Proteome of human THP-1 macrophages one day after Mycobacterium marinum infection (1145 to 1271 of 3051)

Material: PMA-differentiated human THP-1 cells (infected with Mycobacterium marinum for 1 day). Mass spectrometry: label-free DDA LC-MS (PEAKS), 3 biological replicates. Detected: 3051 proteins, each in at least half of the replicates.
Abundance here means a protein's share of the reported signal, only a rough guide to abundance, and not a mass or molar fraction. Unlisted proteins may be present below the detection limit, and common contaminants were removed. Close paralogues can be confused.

1145. GSDMD Gasdermin-D — 79 ppm
1146. ALDH16A1 Aldehyde dehydrogenase family 16 member A1 — 79 ppm
1147. MBNL1 Muscleblind-like protein 1 — 78 ppm
1148. PRKAR1A cAMP-dependent protein kinase type I-alpha regulatory subunit — 78 ppm
1149. PGRMC2 Membrane-associated progesterone receptor component 2 — 78 ppm
1150. CYTH4 Cytohesin-4 — 78 ppm
1151. NDUFS3 NADH dehydrogenase [ubiquinone] iron-sulfur protein 3, mitochondrial — 77 ppm
1152. MYBBP1A Myb-binding protein 1A — 77 ppm
1153. MRPL12 Large ribosomal subunit protein bL12m — 77 ppm
1154. PSMB7 Proteasome subunit beta type-7 — 77 ppm
1155. SRP72 Signal recognition particle subunit SRP72 — 77 ppm
1156. PNN Pinin — 76 ppm
1157. TM9SF2 Transmembrane 9 superfamily member 2 — 76 ppm
1158. DYNC1LI1 Cytoplasmic dynein 1 light intermediate chain 1 — 76 ppm
1159. CHD4 Chromodomain-helicase-DNA-binding protein 4 — 76 ppm
1160. ACOT1 Acyl-coenzyme A thioesterase 1 — 76 ppm
1161. TNFAIP8L2 Tumor necrosis factor alpha-induced protein 8-like protein 2 — 75 ppm
1162. LAMTOR1 Ragulator complex protein LAMTOR1 — 75 ppm
1163. ARF4 ADP-ribosylation factor 4 — 75 ppm
1164. PPIL1 Peptidyl-prolyl cis-trans isomerase-like 1 — 75 ppm
1165. CDC5L Cell division cycle 5-like protein — 75 ppm
1166. SDF2L1 Stromal cell-derived factor 2-like protein 1 — 74 ppm
1167. TOMM70 Mitochondrial import receptor subunit TOM70 — 74 ppm
1168. RO60 RNA-binding protein RO60 — 74 ppm
1169. UBE2V2 Ubiquitin-conjugating enzyme E2 variant 2 — 73 ppm
1170. SCAMP2 Secretory carrier-associated membrane protein 2 — 73 ppm
1171. ACY1 Aminoacylase-1 — 73 ppm
1172. ECPAS Proteasome adapter and scaffold protein ECM29 — 73 ppm
1173. RAB13 Ras-related protein Rab-13 — 73 ppm
1174. SUCLG2 Succinate--CoA ligase [GDP-forming] subunit beta, mitochondrial — 73 ppm
1175. AP2B1 AP-2 complex subunit beta — 73 ppm
1176. UBE2J1 Ubiquitin-conjugating enzyme E2 J1 — 72 ppm
1177. RPL36AL Ribosomal protein eL42-like — 72 ppm
1178. ATXN10 Ataxin-10 — 72 ppm
1179. RHOC Rho-related GTP-binding protein RhoC — 72 ppm
1180. SEC11A Signal peptidase complex catalytic subunit SEC11A — 72 ppm
1181. TM9SF3 Transmembrane 9 superfamily member 3 — 72 ppm
1182. TARDBP TAR DNA-binding protein 43 — 72 ppm
1183. PABPN1 Polyadenylate-binding protein 2 — 71 ppm
1184. STK38L Serine/threonine-protein kinase 38-like — 71 ppm
1185. NDUFS2 NADH dehydrogenase [ubiquinone] iron-sulfur protein 2, mitochondrial — 71 ppm
1186. PSMD14 26S proteasome non-ATPase regulatory subunit 14 — 71 ppm
1187. NCLN BOS complex subunit NCLN — 71 ppm
1188. RPS23 Small ribosomal subunit protein uS12 — 71 ppm
1189. SNRPE Small nuclear ribonucleoprotein E — 71 ppm
1190. CHMP5 Charged multivesicular body protein 5 — 71 ppm
1191. LAMP2 Lysosome-associated membrane glycoprotein 2 — 71 ppm
1192. NPC2 NPC intracellular cholesterol transporter 2 — 71 ppm
1193. GPC4 Glypican-4 — 71 ppm
1194. RSL1D1 Ribosomal L1 domain-containing protein 1 — 71 ppm
1195. STXBP2 Syntaxin-binding protein 2 — 71 ppm
1196. OAS1 2'-5'-oligoadenylate synthase 1 — 71 ppm
1197. MOB1B MOB kinase activator 1B — 71 ppm
1198. DNAJC3 DnaJ homolog subfamily C member 3 — 71 ppm
1199. GAA Lysosomal alpha-glucosidase — 71 ppm
1200. SRSF6 Serine/arginine-rich splicing factor 6 — 70 ppm
1201. NDUFB10 NADH dehydrogenase [ubiquinone] 1 beta subcomplex subunit 10 — 70 ppm
1202. PLCG2 1-phosphatidylinositol 4,5-bisphosphate phosphodiesterase gamma-2 — 70 ppm
1203. CAMK2D Calcium/calmodulin-dependent protein kinase type II subunit delta — 70 ppm
1204. IDI1 Isopentenyl-diphosphate Delta-isomerase 1 — 70 ppm
1205. UQCRH Cytochrome b-c1 complex subunit 6, mitochondrial — 69 ppm
1206. SFXN1 Sideroflexin-1 — 69 ppm
1207. UBXN1 UBX domain-containing protein 1 — 68 ppm
1208. DUT Deoxyuridine 5'-triphosphate nucleotidohydrolase, mitochondrial — 68 ppm
1209. SRP54 Signal recognition particle subunit SRP54 — 68 ppm
1210. ELOVL1 Very long chain fatty acid elongase 1 — 68 ppm
1211. SNRPC U1 small nuclear ribonucleoprotein C — 68 ppm
1212. LSM3 U6 snRNA-associated Sm-like protein LSm3 — 68 ppm
1213. AK3 GTP:AMP phosphotransferase AK3, mitochondrial — 68 ppm
1214. GNB2 Guanine nucleotide-binding protein G(I)/G(S)/G(T) subunit beta-2 — 68 ppm
1215. ARF6 ADP-ribosylation factor 6 — 67 ppm
1216. TCERG1 Transcription elongation regulator 1 — 67 ppm
1217. NCKAP1L Nck-associated protein 1-like — 67 ppm
1218. RALY RNA-binding protein Raly — 67 ppm
1219. PAIP1 Polyadenylate-binding protein-interacting protein 1 — 66 ppm
1220. SPP1 Osteopontin — 66 ppm
1221. GALK1 Galactokinase — 66 ppm
1222. NPLOC4 Nuclear protein localization protein 4 homolog — 66 ppm
1223. HCFC1 Host cell factor 1 — 66 ppm
1224. PSMD8 26S proteasome non-ATPase regulatory subunit 8 — 66 ppm
1225. P4HA1 Prolyl 4-hydroxylase subunit alpha-1 — 66 ppm
1226. PDCD10 Programmed cell death protein 10 — 66 ppm
1227. GLUL Glutamine synthetase — 66 ppm
1228. TMEM33 Transmembrane protein 33 — 66 ppm
1229. ABHD12 Lysophosphatidylserine lipase ABHD12 — 66 ppm
1230. GSS Glutathione synthetase — 66 ppm
1231. VBP1 Prefoldin subunit 3 — 65 ppm
1232. BIN2 Bridging integrator 2 — 65 ppm
1233. RECQL ATP-dependent DNA helicase Q1 — 65 ppm
1234. H1-10 Histone H1.10 — 65 ppm
1235. LAMTOR3 Ragulator complex protein LAMTOR3 — 64 ppm
1236. FKBP2 Peptidyl-prolyl cis-trans isomerase FKBP2 — 64 ppm
1237. NOP58 Nucleolar protein 58 — 64 ppm
1238. UFM1 Ubiquitin-fold modifier 1 — 64 ppm
1239. PPIE Peptidyl-prolyl cis-trans isomerase E — 64 ppm
1240. FAH Fumarylacetoacetase — 64 ppm
1241. HUWE1 E3 ubiquitin-protein ligase HUWE1 — 64 ppm
1242. ATP6V1H V-type proton ATPase subunit H — 64 ppm
1243. SMC3 Structural maintenance of chromosomes protein 3 — 64 ppm
1244. SNRPD1 Small nuclear ribonucleoprotein Sm D1 — 63 ppm
1245. THOP1 Thimet oligopeptidase — 63 ppm
1246. KLC1 Kinesin light chain 1 — 63 ppm
1247. PPP1R14B Protein phosphatase 1 regulatory subunit 14B — 63 ppm
1248. TIPRL TIP41-like protein — 63 ppm
1249. MACROH2A1 Core histone macro-H2A.1 — 63 ppm
1250. SRSF10 Serine/arginine-rich splicing factor 10 — 63 ppm
1251. PDXK Pyridoxal kinase — 63 ppm
1252. SDSL Serine dehydratase-like — 63 ppm
1253. SLC7A5 Large neutral amino acids transporter small subunit 1 — 63 ppm
1254. CCAR1 Cell division cycle and apoptosis regulator protein 1 — 62 ppm
1255. COPS2 COP9 signalosome complex subunit 2 — 62 ppm
1256. RAB8A Ras-related protein Rab-8A — 62 ppm
1257. GTPBP1 GTP-binding protein 1 — 62 ppm
1258. RBM4 RNA-binding protein 4 — 62 ppm
1259. IL4I1 L-amino-acid oxidase — 62 ppm
1260. CLPTM1 Putative lipid scramblase CLPTM1 — 62 ppm
1261. SH3GL1 Endophilin-A2 — 62 ppm
1262. GGCT Gamma-glutamylcyclotransferase — 62 ppm
1263. GMIP GEM-interacting protein — 62 ppm
1264. COPS4 COP9 signalosome complex subunit 4 — 62 ppm
1265. EMC1 ER membrane protein complex subunit 1 — 62 ppm
1266. OCIAD1 OCIA domain-containing protein 1 — 62 ppm
1267. PDAP1 28 kDa heat- and acid-stable phosphoprotein — 61 ppm
1268. CD47 Leukocyte surface antigen CD47 — 61 ppm
1269. SUMO1 Small ubiquitin-related modifier 1 — 61 ppm
1270. TMCO1 Calcium load-activated calcium channel — 61 ppm
1271. SRSF11 Serine/arginine-rich splicing factor 11 — 61 ppm